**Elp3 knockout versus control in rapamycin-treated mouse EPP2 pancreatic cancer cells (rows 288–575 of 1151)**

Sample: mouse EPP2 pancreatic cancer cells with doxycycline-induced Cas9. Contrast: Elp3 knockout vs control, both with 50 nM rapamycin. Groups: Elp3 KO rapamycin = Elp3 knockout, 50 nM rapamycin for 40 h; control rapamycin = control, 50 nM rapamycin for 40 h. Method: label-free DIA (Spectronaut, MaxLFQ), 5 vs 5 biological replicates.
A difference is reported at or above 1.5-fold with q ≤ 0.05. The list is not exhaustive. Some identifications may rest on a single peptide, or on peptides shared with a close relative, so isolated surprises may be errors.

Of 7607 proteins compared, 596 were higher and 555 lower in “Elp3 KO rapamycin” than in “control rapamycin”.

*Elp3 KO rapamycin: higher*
Perilipin-2 (Plin2): 2.1x, 5/5 agree; Metalloproteinase inhibitor 2 (Timp2): 2.1x, 5/5 agree; Galectin-3 (Lgals3): 2.1x, 5/5 agree; Protein phosphatase 1L (Ppm1l): 2.1x, 5/5 agree; Lon protease homolog, mitochondrial (Lonp1): 2.1x, 5/5 agree; Ragulator complex protein LAMTOR4 (Lamtor4): 2.1x, 4/4 agree; Cerebellar degeneration-related protein 2-like (Cdr2l): 2.1x, 5/5 agree; Leukocyte elastase inhibitor (Serpinb9): 2.1x, 5/5 agree; Protein-lysine N-methyltransferase SMYD4 (Smyd4): 2.1x, 4/4 agree; Keratin, type I cytoskeletal 19 (Krt19): 2x, 5/5 agree; Piezo-type mechanosensitive ion channel component 1 (Piezo1): 2x, 5/5 agree; GPI inositol-deacylase (Pgap1): 2x, 5/5 agree; Proteinase-activated receptor 2 (F2rl1): 2x, 5/5 agree; 2-hydroxyacyl-CoA lyase 2 (Ilvbl): 2x, 5/5 agree; Four and a half LIM domains protein 1 (Fhl1): 2x, 5/5 agree; Transcription factor HIVEP2 (Hivep2): 2x, 5/5 agree; Serine--tRNA ligase, cytoplasmic (Sars1): 2x, 5/5 agree; Inositol hexakisphosphate and diphosphoinositol-pentakisphosphate kinase 1 (Ppip5k1): 2x, 5/5 agree; Lysosomal acid glucosylceramidase (Gba1): 2x, 5/5 agree; Cysteine--tRNA ligase, cytoplasmic (Cars1): 2x, 5/5 agree; Zinc transporter ZIP11 (Slc39a11): 2x, 5/5 agree; BAR/IMD domain-containing adapter protein 2-like 1 (Baiap2l1): 2x, 5/5 agree; Neural cell adhesion molecule 1 (Ncam1): 2x, 5/5 agree.
Protein mono-ADP-ribosyltransferase PARP4 (Parp4): 2x, 5/5 agree; Arginase-1 (Arg1): 2x, 5/5 agree; Ephrin type-A receptor 2 (Epha2): 2x, 4/5 agree; Creatine kinase B-type (Ckb): 2x, 5/5 agree; Retinol dehydrogenase 10 (Rdh10): 2x, 5/5 agree; Dolichyl pyrophosphate Glc1Man9GlcNAc2 alpha-1,3-glucosyltransferase (Alg8): 2x, 5/5 agree; Golgi pH regulator (Gpr89): 2x, 5/5 agree; Retrotransposon-derived protein PEG10 (Peg10): 2x, 5/5 agree; Urokinase plasminogen activator surface receptor (Plaur): 2x, 5/5 agree; Delta-1-pyrroline-5-carboxylate dehydrogenase, mitochondrial (Aldh4a1): 2x, 5/5 agree; Protein NDRG1 (Ndrg1): 2x, 5/5 agree; C-Jun-amino-terminal kinase-interacting protein 3 (Mapk8ip3): 2x, 5/5 agree; Integrin alpha-6 (Itga6): 2x, 5/5 agree; TBC1 domain family member 20 (Tbc1d20): 2x, 5/5 agree; Plexin-A2 (Plxna2): 2x, 5/5 agree; Cytoplasmic 60S subunit biogenesis factor ZNF622 (Znf622): 2x, 5/5 agree; Leukocyte elastase inhibitor A (Serpinb1a): 2x, 5/5 agree; Protein cornichon homolog 4 (Cnih4): 2x, 5/5 agree; Acyl-CoA dehydrogenase family member 10 (Acad10): 2x, 5/5 agree; Sodium/potassium-transporting ATPase subunit beta-1 (Atp1b1): 2x, 5/5 agree; Fatty acid-binding protein, heart (Fabp3): 2x, 5/5 agree; Protein-glutamine gamma-glutamyltransferase 2 (Tgm2): 2x, 5/5 agree; AP1AR (Ap1ar): 1.9x, 5/5 agree.
Probable peptidyl-tRNA hydrolase (Ptrh1): 1.9x, 4/5 agree; Amyloid-beta A4 precursor protein-binding family A member 3 (Apba3): 1.9x, 5/5 agree; Sorting nexin-30 (Snx30): 1.9x, 5/5 agree; Phospholysine phosphohistidine inorganic pyrophosphate phosphatase (Lhpp): 1.9x, 5/5 agree; Phospholipid-transporting ATPase IH (Atp11a): 1.9x, 4/4 agree; A-kinase anchor protein 8-like (Akap8l): 1.9x, 5/5 agree; Interferon-induced helicase C domain-containing protein 1 (Ifih1): 1.9x, 5/5 agree; Dual specificity protein phosphatase 3 (Dusp3): 1.9x, 5/5 agree; Sickle tail protein (Skt): 1.9x, 5/5 agree; Antiviral innate immune response receptor RIG-I (Rigi): 1.9x, 5/5 agree; Lysosome-associated membrane glycoprotein 2 (Lamp2): 1.9x, 5/5 agree; Catenin beta-1 (Ctnnb1): 1.9x, 5/5 agree; Mutated in colorectal cancers (Mcc): 1.9x, 5/5 agree; Vinexin (Sorbs3): 1.9x, 5/5 agree; WD repeat-containing protein 47 (Wdr47): 1.9x, 5/5 agree; Polyisoprenoid diphosphate/phosphate phosphohydrolase PLPP6 (Plpp6): 1.9x, 5/5 agree; Mitochondrial outer membrane protein SLC25A46 (Slc25a46): 1.9x, 5/5 agree; D-glucuronyl C5-epimerase (Glce): 1.9x, 5/5 agree; Pre-B-cell leukemia transcription factor-interacting protein 1 (Pbxip1): 1.9x, 5/5 agree; Eukaryotic translation initiation factor 6 (Eif6): 1.9x, 5/5 agree; Calpastatin (Cast): 1.9x, 5/5 agree; Cyclin-Y (Ccny): 1.9x, 5/5 agree; Plasma membrane calcium-transporting ATPase 1 (Atp2b1): 1.9x, 5/5 agree.
Ankyrin repeat- and BTB/POZ domain-containing protein 3 (Abtb3): 1.9x, 5/5 agree; Lysosomal acid phosphatase (Acp2): 1.9x, 5/5 agree; Acetyl-coenzyme A transporter 1 (Slc33a1): 1.9x, 5/5 agree; Ras and Rab interactor 2 (Rin2): 1.9x, 5/5 agree; Caveolae-associated protein 2 (Cavin2): 1.9x, 5/5 agree; Disheveled-associated activator of morphogenesis 1 (Daam1): 1.9x, 5/5 agree; Glutamate receptor-interacting protein 1 (Grip1): 1.9x, 5/5 agree; Krueppel-like factor 4 (Klf4): 1.9x, 5/5 agree; Carnitine O-palmitoyltransferase 1, liver isoform (Cpt1a): 1.9x, 5/5 agree; Lysophosphatidic acid phosphatase type 6 (Acp6): 1.9x, 5/5 agree; Guanine nucleotide exchange factor C9orf72 homolog (C9orf72): 1.9x, 5/5 agree; Fas-activated serine/threonine kinase (Fastk): 1.9x, 5/5 agree; Neutral amino acid transporter A (Slc1a4): 1.9x, 5/5 agree; Neudesin (Nenf): 1.9x, 4/4 agree; Rho GTPase-activating protein 23 (Arhgap23): 1.9x, 4/4 agree; Poly [ADP-ribose] polymerase tankyrase-1 (Tnks): 1.9x, 5/5 agree; Xaa-Pro dipeptidase (Pepd): 1.9x, 5/5 agree; Galactose mutarotase (Galm): 1.9x, 5/5 agree; Uridine phosphorylase 1 (Upp1): 1.9x, 5/5 agree; E3 ubiquitin-protein ligase TRIM65 (Trim65): 1.9x, 5/5 agree; Glycine--tRNA ligase (Gars1): 1.9x, 5/5 agree; Amino acid transporter heavy chain SLC3A2 (Slc3a2): 1.9x, 5/5 agree; UDP-glucose glycoprotein glucosyltransferase 2 (Uggt2): 1.9x, 5/5 agree.
NHL repeat-containing protein 3 (Nhlrc3): 1.9x, 4/4 agree; Vesicle transport protein SFT2B (Sft2d2): 1.9x, 5/5 agree; Chitobiosyldiphosphodolichol beta-mannosyltransferase (Alg1): 1.9x, 4/5 agree; Unconventional myosin-Ic (Myo1c): 1.9x, 5/5 agree; Phospholipid-transporting ATPase IF (Atp11b): 1.9x, 5/5 agree; Transmembrane protein 230 (Tmem230): 1.9x, 5/5 agree; Protocadherin-19 (Pcdh19): 1.9x, 5/5 agree; Inositol 1,4,5-trisphosphate receptor-interacting protein-like 2 (Itpripl2): 1.9x, 5/5 agree; ATP-binding cassette sub-family D member 1 (Abcd1): 1.9x, 5/5 agree; Mitochondrial carrier homolog 2 (Mtch2): 1.9x, 5/5 agree; Protein SCO2 homolog, mitochondrial (Sco2): 1.9x, 5/5 agree; Leucyl-cystinyl aminopeptidase (Lnpep): 1.9x, 5/5 agree; CDP-diacylglycerol--inositol 3-phosphatidyltransferase (Cdipt): 1.9x, 5/5 agree; Inhibitor of Bruton tyrosine kinase (Ibtk): 1.9x, 5/5 agree; Inositol polyphosphate-4-phosphatase type I A (Inpp4a): 1.8x, 5/5 agree; Heme-binding protein 1 (Hebp1): 1.8x, 5/5 agree; 1-acylglycerol-3-phosphate O-acyltransferase ABHD5 (Abhd5): 1.8x, 5/5 agree; Mitogen-activated protein kinase kinase kinase 6 (Map3k6): 1.8x, 5/5 agree; DnaJ homolog subfamily C member 24 (Dnajc24): 1.8x, 2/2 agree; Argininosuccinate synthase (Ass1): 1.8x, 5/5 agree; Guanylate-binding protein 2 (Gbp2): 1.8x, 5/5 agree; Leukocyte surface antigen CD47 (Cd47): 1.8x, 4/5 agree; Disintegrin and metalloproteinase domain-containing protein 9 (Adam9): 1.8x, 5/5 agree.
Oxysterol-binding protein-related protein 6 (Osbpl6): 1.8x, 5/5 agree; E3 SUMO-protein ligase CBX4 (Cbx4): 1.8x, 4/4 agree; Target of Myb1 membrane trafficking protein (Tom1): 1.8x, 5/5 agree; Long-chain fatty acid transport protein 1 (Slc27a1): 1.8x, 5/5 agree; Vimentin (Vim): 1.8x, 5/5 agree; 2'-5'-oligoadenylate synthase-like protein 1 (Oasl1): 1.8x, 5/5 agree; Anoctamin-6 (Ano6): 1.8x, 5/5 agree; BTB/POZ domain-containing protein KCTD12 (Kctd12): 1.8x, 5/5 agree; Myocyte-specific enhancer factor 2A (Mef2a): 1.8x, 5/5 agree; Major vault protein (Mvp): 1.8x, 5/5 agree; Protein mono-ADP-ribosyltransferase PARP10 (Parp10): 1.8x, 5/5 agree; Cadherin-2 (Cdh2): 1.8x, 5/5 agree; Solute carrier family 35 member E2A (Slc35e2a): 1.8x, 5/5 agree; Phospholipase D2 (Pld2): 1.8x, 5/5 agree; Neutral amino acid transporter B(0) (Slc1a5): 1.8x, 5/5 agree; R3H domain-containing protein 4 (R3hdm4): 1.8x, 5/5 agree; Mannose-P-dolichol utilization defect 1 protein (Mpdu1): 1.8x, 5/5 agree; Ribosyldihydronicotinamide dehydrogenase [quinone] (Nqo2): 1.8x, 5/5 agree; Calcium/calmodulin-dependent protein kinase type II subunit delta (Camk2d): 1.8x, 5/5 agree; Lysosome-associated membrane glycoprotein 1 (Lamp1): 1.8x, 5/5 agree; Serpin B6 (Serpinb6): 1.8x, 5/5 agree; E3 ubiquitin ligase Rnf121 (Rnf121): 1.8x, 5/5 agree; Signal transducer and activator of transcription 1 (Stat1): 1.8x, 5/5 agree.
Ectopic P granules protein 5 homolog (Epg5): 1.8x, 5/5 agree; Ferroptosis suppressor protein 1 (Aifm2): 1.8x, 5/5 agree; Protein YIPF4 (Yipf4): 1.8x, 5/5 agree; Dystrobrevin alpha (Dtna): 1.8x, 5/5 agree; Inositol 1,4,5-trisphosphate receptor-interacting protein (Itprip): 1.8x, 5/5 agree; Transmembrane glycoprotein NMB (Gpnmb): 1.8x, 5/5 agree.

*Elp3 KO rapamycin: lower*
Homeobox protein SIX4 (Six4): 2x, 5/5 agree; Nuclear autoantigenic sperm protein (Nasp): 2x, 5/5 agree; Protein LLP homolog (Llph): 2x, 5/5 agree; RNA cytidine acetyltransferase (Nat10): 1.9x, 5/5 agree; Protein PIMREG (Pimreg): 1.9x, 5/5 agree; G2/M phase-specific E3 ubiquitin-protein ligase (G2e3): 1.9x, 5/5 agree; Zinc finger protein RFP (Trim27): 1.9x, 5/5 agree; Polycomb group RING finger protein 6 (Pcgf6): 1.9x, 5/5 agree; WD repeat and HMG-box DNA-binding protein 1 (Wdhd1): 1.9x, 5/5 agree; Transcription initiation factor TFIID subunit 7 (Taf7): 1.9x, 3/3 agree; DnaJ homolog subfamily C member 15 (Dnajc15): 1.9x, 5/5 agree; [Pyruvate dehydrogenase [acetyl-transferring]]-phosphatase 2, mitochondrial (Pdp2): 1.9x, 5/5 agree; Acetyl-CoA acetyltransferase, cytosolic (Acat2): 1.9x, 5/5 agree; GREB1-like protein (Greb1l): 1.9x, 5/5 agree; Protein mono-ADP-ribosyltransferase PARP16 (Parp16): 1.9x, 3/3 agree; Fatty acid CoA ligase Acsl3 (Acsl3): 1.9x, 5/5 agree; Single-stranded DNA-binding protein, mitochondrial (Ssbp1): 1.9x, 5/5 agree; Chromosome-associated kinesin KIF4 (Kif4): 1.9x, 5/5 agree; Serine/arginine-rich splicing factor 10 (Srsf10): 1.9x, 5/5 agree; Disks large-associated protein 5 (Dlgap5): 1.9x, 5/5 agree; UBX domain-containing protein 1 (Ubxn1): 1.9x, 5/5 agree; Leukocyte receptor cluster member 1 homolog (Leng1): 1.9x, 5/5 agree; UDP-N-acetylglucosamine transferase subunit ALG13 (Alg13): 1.9x, 5/5 agree; RecQ-like DNA helicase BLM (Blm): 1.9x, 5/5 agree; Pre-mRNA-splicing factor 38A (Prpf38a): 1.9x, 5/5 agree; SKA complex subunit 3 (Ska3): 1.9x, 5/5 agree; DNA-directed RNA polymerase III subunit RPC10 (Polr3k): 1.9x, 5/5 agree.
MAPK regulated corepressor interacting protein 2 (Mcrip2): 1.9x, 5/5 agree; F-box only protein 5 (Fbxo5): 1.9x, 5/5 agree; Pre-mRNA-processing factor 17 (Cdc40): 1.9x, 5/5 agree; Cell division cycle-associated protein 3 (Cdca3): 1.9x, 5/5 agree; Thymidylate synthase (Tyms): 1.9x, 5/5 agree; Myc proto-oncogene protein (Myc): 1.9x, 5/5 agree; Kinetochore protein Spc25 (Spc25): 1.9x, 5/5 agree; Lethal(3)malignant brain tumor-like protein 2 (L3mbtl2): 1.9x, 4/5 agree; Fanconi anemia group J protein homolog (Brip1): 1.9x, 5/5 agree; Zinc finger Ran-binding domain-containing protein 2 (Zranb2): 1.9x, 5/5 agree; Mitotic checkpoint serine/threonine-protein kinase BUB1 (Bub1): 1.9x, 5/5 agree; Kinetochore protein Nuf2 (Nuf2): 1.9x, 5/5 agree; Zinc finger protein 292 (Zfp292): 1.9x, 5/5 agree; Fanconi anemia group D2 protein homolog (Fancd2): 1.9x, 5/5 agree; Twinkle mtDNA helicase (Twnk): 1.9x, 5/5 agree; Small ribosomal subunit protein uS14 (Rps29): 1.9x, 5/5 agree; E3 ubiquitin-protein ligase Topors (Topors): 1.8x, 5/5 agree; UBX domain-containing protein 7 (Ubxn7): 1.8x, 5/5 agree; Zinc finger protein 24 (Znf24): 1.8x, 5/5 agree; Mid1-interacting protein 1 (Mid1ip1): 1.8x, 2/2 agree; Serine/arginine repetitive matrix protein 2 (Srrm2): 1.8x, 5/5 agree; Aurora kinase B (Aurkb): 1.8x, 5/5 agree; Zinc finger protein 619 (Zfp619): 1.8x, 5/5 agree; ATPase family AAA domain-containing protein 5 (Atad5): 1.8x, 5/5 agree; snRNA-activating protein complex subunit 2 (Snapc2): 1.8x, 4/4 agree; GrpE protein homolog 2, mitochondrial (Grpel2): 1.8x, 5/5 agree; Dual specificity protein kinase TTK (Ttk): 1.8x, 5/5 agree.
Zinc finger protein 318 (Znf318): 1.8x, 3/3 agree; Mis18-binding protein 1 (Mis18bp1): 1.8x, 5/5 agree; Centromere protein F (Cenpf): 1.8x, 5/5 agree; Polycomb group RING finger protein 2 (Pcgf2): 1.8x, 5/5 agree; Heterogeneous nuclear ribonucleoprotein D-like (Hnrnpdl): 1.8x, 5/5 agree; DNA-3-methyladenine glycosylase (Mpg): 1.8x, 5/5 agree; FMR1-interacting protein NUFIP1 (Nufip1): 1.8x, 5/5 agree; Exonuclease 1 (Exo1): 1.8x, 5/5 agree; SUMO-conjugating enzyme UBC9 (Ube2i): 1.8x, 5/5 agree; E3 ubiquitin-protein ligase RNF26 (Rnf26): 1.8x, 5/5 agree; Cell growth-regulating nucleolar protein (Lyar): 1.8x, 5/5 agree; Periphilin-1 (Pphln1): 1.8x, 5/5 agree; Centromere protein U (Cenpu): 1.8x, 5/5 agree; Zinc finger protein 955B (Zfp955b): 1.8x, 4/4 agree; Serine protease FAM111A (Fam111a): 1.8x, 5/5 agree; Chromatin accessibility complex protein 1 (Chrac1): 1.8x, 5/5 agree; G patch domain-containing protein 4 (Gpatch4): 1.8x, 5/5 agree; DNA-directed RNA polymerases I, II, and III subunit RPABC5 (Polr2l): 1.8x, 5/5 agree; Cell division cycle 7-related protein kinase (Cdc7): 1.8x, 5/5 agree; Protein FAM83D (Fam83d): 1.8x, 5/5 agree; Elongator complex protein 1 (Elp1): 1.8x, 5/5 agree; Zinc finger BED domain-containing protein 6 (Zbed6): 1.8x, 5/5 agree; Bromodomain adjacent to zinc finger domain protein 1A (Baz1a): 1.8x, 5/5 agree; Acidic leucine-rich nuclear phosphoprotein 32 family member A (Anp32a): 1.8x, 5/5 agree; Uncharacterized protein C14orf93 homolog (Q8K2W9): 1.8x, 5/5 agree; Mitotic checkpoint serine/threonine-protein kinase BUB1 beta (Bub1b): 1.8x, 5/5 agree; Glutaminase liver isoform, mitochondrial (Gls2): 1.8x, 5/5 agree.
ADP-ribose glycohydrolase OARD1 (Oard1): 1.8x, 5/5 agree; DNA-directed RNA polymerases I, II, and III subunit RPABC2 (Polr2f): 1.8x, 5/5 agree; Amyloid beta precursor protein binding family B member 1 (Apbb1): 1.8x, 5/5 agree; Ribonucleoside-diphosphate reductase large subunit (Rrm1): 1.8x, 5/5 agree; Endoribonuclease YbeY (Ybey): 1.8x, 5/5 agree; Histone deacetylase complex subunit SAP18 (Sap18): 1.8x, 5/5 agree; Divergent protein kinase domain 1B (Dipk1b): 1.8x, 5/5 agree; Homeobox protein TGIF1 (Tgif1/Tgif2): 1.8x, 3/3 agree; PRKCA-binding protein (Pick1): 1.8x, 5/5 agree; Coiled-coil-helix-coiled-coil-helix domain-containing protein 5 (Chchd5): 1.8x, 2/2 agree; BUD13 homolog (Bud13): 1.8x, 5/5 agree; Heat shock protein beta-1 (Hspb1): 1.8x, 5/5 agree; Cyclin-dependent kinase 1 (Cdk1): 1.8x, 5/5 agree; Histone-lysine N-methyltransferase, H3 lysine-36 specific (Nsd1): 1.8x, 5/5 agree; SWISS-PROT:P35908: 1.8x, 4/5 agree; Serine/arginine-rich splicing factor 9 (Srsf9): 1.8x, 5/5 agree; Kinesin-like protein KIF3C (Kif3c): 1.8x, 5/5 agree; Aurora kinase A (Aurka): 1.8x, 5/5 agree; Lysine-specific demethylase 5C (Kdm5c): 1.8x, 5/5 agree; Cytochrome c oxidase subunit 7A2, mitochondrial (Cox7a2): 1.8x, 5/5 agree; Kinesin-like protein KIF23 (Kif23): 1.8x, 5/5 agree; Phosphorylated adapter RNA export protein (Phax): 1.8x, 5/5 agree; Treslin (Ticrr): 1.8x, 5/5 agree; Protein timeless homolog (Timeless): 1.8x, 5/5 agree; Probable ATP-dependent RNA helicase DHX40 (Dhx40): 1.8x, 5/5 agree; Ubiquitin carboxyl-terminal hydrolase 1 (Usp1): 1.8x, 5/5 agree; Serine/arginine repetitive matrix protein 1 (Srrm1): 1.8x, 5/5 agree.
Histone deacetylase complex subunit SAP30 (Sap30): 1.7x, 5/5 agree; V-set and immunoglobulin domain-containing protein 10-like (Vsig10l): 1.7x, 3/3 agree; Activated RNA polymerase II transcriptional coactivator p15 (Sub1): 1.7x, 5/5 agree; TBC1 domain family member 31 (Tbc1d31): 1.7x, 5/5 agree; DNA polymerase epsilon catalytic subunit A (Pole): 1.7x, 5/5 agree; Telomeric repeat-binding factor 1 (Terf1): 1.7x, 5/5 agree; Protein TASOR 2 (Tasor2): 1.7x, 5/5 agree; Ribonuclease H2 subunit A (Rnaseh2a): 1.7x, 5/5 agree; Nucleotide exchange factor SIL1 (Sil1): 1.7x, 5/5 agree; S-phase kinase-associated protein 2 (Skp2): 1.7x, 5/5 agree; U3 small nucleolar RNA-associated protein 6 homolog (Utp6): 1.7x, 5/5 agree; Myb/SANT-like DNA-binding domain-containing protein 3 (Msantd3): 1.7x, 5/5 agree; RNA-binding protein EWS (Ewsr1): 1.7x, 5/5 agree; GA-binding protein subunit beta-1 (Gabpb1): 1.7x, 3/3 agree; Apoptotic chromatin condensation inducer in the nucleus (Acin1): 1.7x, 5/5 agree; SKA complex subunit 2 (Ska2): 1.7x, 5/5 agree; Coiled-coil domain-containing protein 12 (Ccdc12): 1.7x, 5/5 agree; DNA helicase MCM9 (Mcm9): 1.7x, 5/5 agree; Rho GTPase-activating protein 19 (Arhgap19): 1.7x, 5/5 agree; Lymphokine-activated killer T-cell-originated protein kinase (Pbk): 1.7x, 5/5 agree; Zinc finger CCHC-type and RNA-binding motif-containing protein 1 (Zcrb1): 1.7x, 5/5 agree; Ataxin-3 (Atxn3): 1.7x, 5/5 agree; HEAT repeat-containing protein 1 (Heatr1): 1.7x, 5/5 agree; PWWP domain-containing DNA repair factor 3A (Pwwp3a): 1.7x, 5/5 agree; Retinal rod rhodopsin-sensitive cGMP 3',5'-cyclic phosphodiesterase subunit delta (Pde6d): 1.7x, 5/5 agree; DNA topoisomerase 2-binding protein 1 (Topbp1): 1.7x, 5/5 agree; WD repeat-containing protein 43 (Wdr43): 1.7x, 5/5 agree.
E3 ubiquitin-protein ligase Praja-2 (Pja2): 1.7x, 5/5 agree; Telomere-associated protein RIF1 (Rif1): 1.7x, 5/5 agree; DNA primase small subunit (Prim1): 1.7x, 5/5 agree; Shugoshin 2A (Sgo2a): 1.7x, 5/5 agree; Abasic site processing protein HMCES (Hmces): 1.7x, 5/5 agree; E3 ubiquitin-protein ligase Praja-1 (Pja1): 1.7x, 5/5 agree; Protein FRG1 (Frg1): 1.7x, 5/5 agree; SPT3, SAGA and STAGA complex component (Supt3): 1.7x, 5/5 agree; General transcription factor 3C polypeptide 6 (Gtf3c6): 1.7x, 2/2 agree.